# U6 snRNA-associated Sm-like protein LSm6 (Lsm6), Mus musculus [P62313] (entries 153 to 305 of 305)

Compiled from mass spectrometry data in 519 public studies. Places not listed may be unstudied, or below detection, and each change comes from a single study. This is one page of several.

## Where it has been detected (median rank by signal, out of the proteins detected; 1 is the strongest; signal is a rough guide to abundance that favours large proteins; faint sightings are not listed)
skin fibroblasts	no. 2100 of 5400 (1 study)
lens fiber cells	no. 1400 of 2300 (1 study)
prostate	no. 1600 of 3100 (2 studies, 1500 to 1800)
Pfa1 embryonic fibroblasts	no. 1300 of 1900 (1 study)
lung neutrophils	no. 1800 of 3800 (1 study)
Th17 cells	no. 2000 of 4600 (2 studies, 1300 to 2700)
retinal progenitor cells	no. 2100 of 4700 (1 study)
spinal cord	no. 1800 of 3500 (3 studies, 1300 to 2000)
colon epithelial cells	no. 2300 of 5800 (4 studies, 1600 to 4300)
hippocampal graft (Homo sapiens with Mus musculus)	no. 2600 of 7600 (1 study)
colon	no. 2100 of 4800 (7 studies, 1200 to 2400)
subcutaneous white adipose tissue	no. 2400 of 6100 (3 studies, 1900 to 4200)
aorta	no. 1900 of 4000 (4 studies, 890 to 2200)
kidney	no. 2500 of 6600 (13 studies, middle half 2300 to 3000)
brain endothelial cells	no. 2000 of 4300 (3 studies, 1600 to 3600)
immortalized macrophages	no. 2100 of 4900 (1 study)
right atrium	no. 2300 of 5500 (2 studies, 2100 to 2400)
left atrium	no. 2200 of 5300 (2 studies, 1900 to 2500)
tail tendon	no. 1500 of 2300 (1 study)
CGR8 cells	no. 2400 of 6000 (1 study)
tenocytes	no. 2400 of 6200 (1 study)
C2C12 cells	no. 2400 of 6100 (2 studies, 1200 to 3700)
brown adipose tissue	no. 2300 of 5300 (6 studies, 1900 to 2500)
heart left ventricle	no. 1900 of 3500 (2 studies, 1500 to 2300)
hippocampus	no. 2500 of 6000 (13 studies, middle half 2200 to 3500)
hepatocytes	no. 2300 of 5300 (4 studies, 1700 to 2900)
brainstem	no. 2300 of 5000 (2 studies, 1600 to 2900)
epididymal white adipose tissue	no. 2600 of 6200 (3 studies, 2200 to 2700)
lens	no. 1800 of 3100 (2 studies, 1600 to 2000)
fibroblasts	no. 2600 of 6400 (2 studies, 2500 to 2700)
submandibular gland	no. 2000 of 3900 (1 study)
adipose tissue	no. 2700 of 6500 (1 study)
gastrocnemius muscle	no. 2300 of 4700 (2 studies, 1700 to 2900)
heart	no. 2300 of 4800 (16 studies, middle half 2000 to 2600)
liver	no. 2500 of 5500 (51 studies, middle half 2200 to 2800)
embryo head	no. 2900 of 7400 (1 study)
cerebral cortex	no. 2800 of 6600 (7 studies, 2000 to 3800)
soleus muscle	no. 2300 of 4600 (2 studies, 1900 to 2700)
intestinal crypts	no. 2200 of 4100 (1 study)
small intestine epithelium	no. 2200 of 4200 (2 studies)
bone marrow-derived dendritic cells (Mus musculus with Murine coronavirus)	no. 1700 of 2600 (1 study)
Y1 cells	no. 2000 of 3400 (1 study)
brain	no. 2700 of 6000 (24 studies, middle half 2200 to 3500)
glomeruli	no. 3400 of 9700 (1 study)
peripheral nerve	no. 1900 of 2900 (1 study)
gastruloids	no. 2500 of 5000 (1 study)
forebrain excitatory neurons	no. 2400 of 4700 (1 study)
cortical GFP-negative cells	no. 2200 of 3900 (2 studies, 1300 to 3100)
hypothalamus	no. 2800 of 6300 (5 studies, 1300 to 3000)
primary neurons	no. 3400 of 9200 (1 study)
quadriceps muscle	no. 2400 of 4700 (2 studies, 2100 to 2800)
cardiomyocytes	no. 2700 of 5500 (1 study)
liver sinusoidal endothelial cells	no. 2900 of 6500 (1 study)
iKras PDAC cells	no. 2700 of 5100 (1 study)
distal colon	no. 2900 of 6000 (1 study)
3T3-L1 adipocytes	no. 2100 of 3000 (1 study)
right ventricle	no. 2700 of 4900 (3 studies, 2300 to 2800)
tendon	no. 2300 of 3600 (1 study)
bone marrow neutrophils	no. 2300 of 3700 (2 studies, 2200 to 2500)
left ventricle	no. 2600 of 4900 (4 studies, 2200 to 2900)
KPK cells	no. 2300 of 3700 (1 study)
ileum	no. 3000 of 6100 (1 study)
muscle-tendon junction	no. 2200 of 3400 (1 study)
gonadal adipose tissue	no. 3100 of 6400 (1 study)
LLC cells	no. 2900 of 5500 (1 study)
proximal colon	no. 3000 of 5900 (1 study)
MutuDC cells	no. 3100 of 6400 (1 study)
astrocytes	no. 3200 of 6800 (2 studies, 1300 to 5200)
lymph node T cells	no. 3300 of 7000 (1 study)
colon epithelium (Mus musculus with Citrobacter rodentium)	no. 3200 of 6300 (1 study)
dorsal root ganglion	no. 3900 of 8800 (2 studies, 3600 to 4100)
cecum	no. 2700 of 4200 (1 study)
large intestine	no. 3600 of 7300 (1 study)
forebrain	no. 3700 of 7600 (1 study)
prefrontal cortex	no. 3000 of 5100 (3 studies, 2100 to 3200)
B16-F10 cells	no. 3700 of 7400 (1 study)
bone marrow monocytes	no. 2700 of 4100 (1 study)
lung fibroblasts	no. 3700 of 7100 (1 study)
thalamus	no. 4100 of 8800 (1 study)
midbrain	no. 3200 of 5100 (1 study)
sciatic nerve	no. 3700 of 6700 (4 studies, 1400 to 4100)
paw skin	no. 3800 of 6900 (2 studies)
diaphragm	no. 3600 of 6100 (1 study)
NSC-34 cells	no. 3600 of 6300 (1 study)
MIN6 cells	no. 4200 of 8300 (1 study)
AML cells	no. 3500 of 5600 (1 study)
N9 microglia	no. 3800 of 6300 (1 study)
striatum	no. 3800 of 6100 (6 studies, 2200 to 5800)
ML-1 cells	no. 4700 of 7100 (1 study)
kidney glomerulus	no. 6000 of 8800 (1 study)

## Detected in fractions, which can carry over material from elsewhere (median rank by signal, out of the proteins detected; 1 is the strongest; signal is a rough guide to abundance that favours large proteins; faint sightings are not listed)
stem cells, chromatin	no. 200 of 4300 (1 study)
brain, nucleus	no. 320 of 3100 (1 study)
liver, nucleus	no. 330 of 2800 (1 study)
mesothelial cells, cytosol	no. 440 of 4200 (1 study)
forebrain excitatory neurons, nucleus	no. 410 of 2100 (1 study)
bone marrow, cytoplasm	no. 930 of 7300 (1 study)
small intestinal epithelial cells, cytosol	no. 890 of 4900 (1 study)
mesothelial cells, membranes	no. 1000 of 6000 (1 study)
embryonic stem cells, chromatin	no. 1300 of 7900 (1 study)
hepatic stellate cells, cytosol	no. 870 of 3100 (1 study)
hepatic stellate cells, membranes	no. 1000 of 3900 (1 study)
cortical neuron soma, soma	no. 1200 of 5800 (1 study)
bone marrow neutrophils, neutrophil extracellular traps	no. 1100 of 4600 (1 study)
small intestinal epithelial cells, membranes	no. 1300 of 6400 (1 study)
pluripotent stem cells, chromatin	no. 1300 of 5600 (1 study)
embryonic stem cells, nucleus	no. 1200 of 4900 (2 studies, 650 to 1800)
bone marrow, membranes	no. 1800 of 8500 (1 study)
C2C12 cells, nucleus	no. 1600 of 5800 (1 study)
brain microvessels, microvascular fragments	no. 2700 of 9100 (1 study)

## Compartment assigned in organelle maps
nucleus, non-chromatin	E14TG2a cells
nucleus	liver

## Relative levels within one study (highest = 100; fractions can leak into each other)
spleen 100, thymus 85, lung 48
4-cell embryo 100, MII oocytes 100, late 2-cell embryo 93, 8-cell embryo 84, down to blastocyst 35
microglia 100, cultured microglia 18, BV-2 cells 13
bone marrow 100, spleen 79, brain 73, liver 65, down to heart 27
fractions of 4T1 cells: large extracellular vesicles 100, 2800 g pellet 82, small extracellular vesicles 53, blebbisomes 47, down to motile vesicles 31

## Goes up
secreted proteins in concentrated culture supernatant of mouse 9091 pancreatic cancer cells | trametinib plus nintedanib (3 days) vs untreated | 2.5× (n=3)
secreted proteins in concentrated culture supernatant of mouse 9091 pancreatic cancer cells | trametinib plus nintedanib (7 days) vs untreated | 1.5× (n=3)
splenic follicular B cells from mice, sorted and activated in culture with anti-IgM and IL-4 for 24 h | Myc knockout vs control | 1.5× (n=3)
cultured early preimplantation embryos of mice | cycloheximide (9 h) vs untreated (9 h) | 2× (n=2)
mouse embryonic stem cell-derived gastruloids | 96 h vs 0 h | 2.2× (n=3)
mouse embryonic stem cell-derived gastruloids | 120 h vs 0 h | 2.5× (n=3)
medium conditioned for 24 h by gonadal white adipose tissue adipocytes from high-fat-diet-fed mice | medium from Atg7 knockout adipocytes vs medium from wild type adipocytes, both on high-fat diet | 1.6× (n=4)
whole lenses of postnatal day 30 C57BL/6J mice vs whole lenses of postnatal day 1 C57BL/6J mice | postnatal day 30 vs postnatal day 1, wild type | 1.5× (n=3)
oocytes isolated from mouse ovaries | postnatal day 5 vs day 2 | 1.8× (n=6)
oocytes isolated from mouse ovaries | postnatal day 21 vs day 15 | 1.7× (n=6)
primary hepatocytes isolated from liver of adult male C57BL/6NTac mice and 2D-cultured vs liver of adult male C57BL/6NTac mice | 24 h 2D culture of primary hepatocytes vs whole liver | 3.6× (n=8)
right ventricle of mice | Pkp2 conditional knockout vs control | 1.4× (n=5)

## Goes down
primary B cells from mouse lymph nodes, activated in culture | LPS + IL-4 stimulation vs naive | 2.3× (n=3)
primary B cells from mouse lymph nodes | activated vs naive | 2.2× (n=3)
membrane fraction of bone marrow cells from INR leukemic mice co-cultured with bone marrow endothelial cells | Compound 27 Elovl1 inhibitor (7 days) vs vehicle | 1.5× (n=3)
primary CD4+ T cells from mice transduced with an empty vector | CD3/CD28 activation for 48 h vs non-stimulated, empty vector | 1.7× (n=4)
CD8+ T cells from wild-type mice | CD3/CD28 stimulation for 48 h vs not stimulated, Foxk1 knockout | 2.1× (n=4)
EpCAM+ colonic epithelial cells sorted from distal colon of C57BL/6 mice | CRM12 C. rodentium-attached cells (6 dpi) vs uninfected | 1.5× (n=3)
EpCAM+ colonic epithelial cells sorted from distal colon of C57BL/6 mice | C. rodentium-attached vs non-attached cells, CRM12 infection at 6 dpi | 1.6× (n=3)
mouse embryonic fibroblasts and early iPSC colonies during reprogramming with Yamanaka factors | CYLD-deficient vs wild-type, day 3 of reprogramming | 1.5× (n=3)
mouse E14Tg2a embryonic stem cells | 2iL to serum/LIF for 7 days vs 2iL | quantified only in 2iL ground state (n=3)
forepaws of mice | RDEB vs wild type, 3-4 weeks old | 3.6× (n=3)
J774.2 mouse macrophage cells | Mycobacterium tuberculosis infection (MOI 5, 24 h) vs uninfected | 1.8× (n=3)
oocyte-like cells (mini-oocytes) induced in culture from mouse embryonic stem cells vs fully grown oocytes collected from ovaries of mice | 4F mini-oocytes (day 21) vs in vivo fully grown oocytes | 1.6× (n=3)
naive CD4+ T cells purified from spleens of mice | 24 h activation with anti-CD3/CD28 vs resting, young mice | 1.7× (n=3)
neocortex lysate of CD-1 mice | P0 vs E17 | 2.1× (n=3)
flow-sorted splenic CD4+ T cells from Plasmodium chabaudi-infected mice at day 6 of infection | activated (CD11a-positive) vs control (CD11a-negative) CD4+ T cells, in P2rx7 knockout mice | 2× (n=3)

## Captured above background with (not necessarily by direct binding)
nucleic acid affinity pull-downs from lysates of mouse RAW 264.7 macrophages | 5' triphosphate dsRNA vs 5' hydroxyl dsRNA | quantified only in dsRNA-PPP (n=4)
nucleic acid affinity pull-downs from lysates of mouse RAW 264.7 macrophages | 5' cap0 dsRNA vs 5' hydroxyl dsRNA | quantified only in dsRNA-CAP0 (n=4)

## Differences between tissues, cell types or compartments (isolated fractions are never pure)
extracellular vesicles from mouse 4T1 breast cancer cells | MoVes vs small EVs | 1.5× lower (n=3)
extracellular vesicles from mouse 4T1 breast cancer cells | MoVes vs large EVs | 3.7× lower (n=3)
Mus musculus | cerebellum vs frontal cortex | 1.5× higher (n=8)
Mus musculus | dentate gyrus granule cells vs CA pyramidal cells | 1.9× higher (n=2)
Mus musculus liver | pericentric heterochromatin vs whole nuclei, liver | 42× lower (n=3)
Mus musculus membranes | lung vs liver | 2× lower (n=3)
mouse neural stem cells | nucleus vs whole cell input | 1.8× higher (n=4)
Mus musculus | pDC vs cDC2 | 3× higher (n=4)